Bordetella pertussis BP0637 – Zn-ribbon domain-containing OB-fold protein

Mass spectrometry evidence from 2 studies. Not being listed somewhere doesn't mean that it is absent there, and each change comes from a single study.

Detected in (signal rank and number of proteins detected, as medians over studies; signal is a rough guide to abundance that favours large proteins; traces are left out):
cultured cells — no. 530 of 2300 (1 study)

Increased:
Bordetella pertussis Tohama I cultured in Steiner-Scholte medium | hfq deletion vs wild type, both in iron-replete medium | quantified only in hfq mutant iron-replete (n=4)

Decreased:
Bordetella pertussis Tohama I cultured in Steiner-Scholte medium | iron-depleted vs iron-replete medium, hfq mutant | quantified only in hfq mutant iron-replete (n=4)